**Nfkbia – NF-kappa-B inhibitor alpha in Mus musculus [Q9Z1E3]**

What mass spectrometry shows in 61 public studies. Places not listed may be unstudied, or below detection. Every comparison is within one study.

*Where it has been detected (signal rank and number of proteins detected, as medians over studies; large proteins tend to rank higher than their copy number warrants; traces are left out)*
• activated B cells — no. 3100 of 7800 (2 studies, 2000 to 4100)
• hepatoma cells — no. 3400 of 8600 (1 study)
• C2C12 cells — no. 3200 of 7200 (1 study)
• paw skin — no. 3300 of 6900 (2 studies, 2900 to 3700)
• adipose tissue — no. 3500 of 6500 (1 study)
• B cells — no. 3400 of 6000 (1 study)
• NIH-3T3 cells — no. 3500 of 6200 (2 studies, 3400 to 3700)
• liver sinusoidal endothelial cells — no. 3600 of 6500 (1 study)
• peritoneal macrophages — no. 3700 of 6800 (1 study)
• CD8+ T cells — no. 3800 of 6900 (4 studies, 3200 to 3900)
• cytotoxic T cells — no. 3700 of 6600 (1 study)
• spleen — no. 4200 of 8300 (3 studies, 3600 to 5000)
• kidney — no. 4000 of 6700 (2 studies, 3900 to 4100)
• T cells — no. 4200 of 7400 (1 study)
• MutuDC cells — no. 4000 of 6400 (1 study)
• ML-1 cells — no. 4300 of 7000 (1 study)
• CD4+ T cells — no. 4500 of 7200 (4 studies, 3200 to 5100)
• liver — no. 4800 of 8300 (6 studies, 4300 to 5200)
• lung — no. 4900 of 8400 (5 studies, 3900 to 5900)
• brain endothelial cells — no. 4700 of 7200 (1 study)
• colon — no. 5400 of 9400 (2 studies, 4600 to 6200)
• muscle stem cells — no. 4600 of 6900 (1 study)
• pancreatic islets — no. 5200 of 8500 (2 studies, 4600 to 5800)
• Th2 cells — no. 4900 of 7200 (1 study)
• forebrain — no. 5000 of 7600 (1 study)
• Hepa 1-6 cells — no. 5100 of 7800 (1 study)
• IMG microglial cells — no. 5200 of 7700 (2 studies, 4700 to 5700)
• testis — no. 6000 of 9500 (2 studies, 5500 to 6400)
• glomeruli — no. 6800 of 9700 (1 study)

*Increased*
• primary B cells from mouse lymph nodes, activated in culture | rapamycin vs no rapamycin, both with anti-IgM + anti-CD40 + IL-4 | 2.4× (n=3)
• splenic CD23+ B cells from mice, purified and stimulated in vitro | TLR9 ligand added vs none, in wild-type B cells stimulated with anti-IgM and anti-CD40 | 1.4× (n=4)
• primary CD4+ T cells from mice transduced with an empty vector | CD3/CD28 activation for 24 h vs non-stimulated, empty vector | 2.2× (n=4)
• primary CD4+ T cells from mice transduced with an empty vector | CD3/CD28 activation for 48 h vs non-stimulated, empty vector | 2.1× (n=4)
• CD8+ T cells from wild-type mice | CD3/CD28 stimulation for 48 h vs not stimulated, Foxk1 knockout | 1.6× (n=4)
• mouse cytotoxic T lymphocytes (CD8+ effector T cells) expanded in culture | anti-CD3 restimulation (4.5 h) vs IL-2 maintained unstimulated, both untreated | 1.8× (n=4)
• mouse EPP2 pancreatic cancer cells with doxycycline-induced Cas9 | 50 nM rapamycin (40 h) vs DMSO in Elp3 knockout cells | 1.6× (n=5)
• kidney of adult male C57BL/6 mice | sepsis-associated acute kidney injury vs sepsis without kidney injury, both 24 h after LPS | quantified only in SA-AKI (n=6)
• kidney of mice with hepatocyte-specific Uox deletion and control mice | liver-specific Uox knockout vs control | 1.8× (n=6)
• liver of male C57BL/6 mice | CCl4 vs olive oil control | 1.4× (n=3)
• mouse MBEC4 brain microvascular endothelial cells | low arginine vs normal arginine medium, both with DMSO | 2.2× (n=3)
• mouse MBEC4 brain microvascular endothelial cells | low arginine vs normal arginine medium, both with GCN2iB | 2.3× (n=3)
• MutuDC dendritic cell line from mouse | CpG vs mock | 1.6× (n=3)
• pancreas of mice | cerulein-induced acute pancreatitis vs sham | 1.8× (n=6)
• mouse RAW264.7 macrophage cell line | IFN-γ and LPS (24 h) vs untreated | 3.4× (n=3, technical repeats)
• mouse RAW264.7 macrophage cell line | IL-4 (48 h) vs untreated | 4.6× (n=3, technical repeats)
• spleen of C57BL/6J mice | 4 weeks vs 1 week of age | 2.3× (n=10)

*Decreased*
• primary B cells from mouse lymph nodes, activated in culture | LPS + IL-4 stimulation vs naive | 4.4× (n=3)
• CD19+ B cells sorted from lymph nodes of adult C57BL/6 mice | LPS and IL-4 (24 h) vs naive | 4.1× (n=3)
• primary CD4+ T cells from mice transduced with a Foxk1 vector vs primary CD4+ T cells from mice transduced with an empty vector | FOXK1 overexpression vs empty vector, both activated with CD3/CD28 for 48 h | 1.7× (n=4)
• EpCAM+ colonic epithelial cells sorted from distal colon of C57BL/6 mice | C. rodentium-attached vs non-attached cells, CRM12 infection at 6 dpi | 1.6× (n=3)
• in vitro activated cytotoxic T lymphocytes from mouse, maintained in IL-2 | cycloheximide vs none, during 4.5 h anti-CD3 restimulation, wild type | 8.3× (n=4)
• in vitro activated cytotoxic T lymphocytes from mouse, maintained in IL-2 | cycloheximide vs none, during 4.5 h anti-CD3 restimulation, Usp30 knockout | 6× (n=4)
• liver of male C57BL/6 mice | NPLC0393 vs no NPLC0393, both with CCl4 | 1.4× (n=3)
• primary hepatocytes isolated from liver of adult male C57BL/6NTac mice and 2D-cultured vs liver of adult male C57BL/6NTac mice | 24 h 2D culture of primary hepatocytes vs whole liver | quantified only in Liver (n=8)
• sciatic nerve of C57BL/6J mice | 14-week-old vs 4-week-old females | 1.6× (n=3)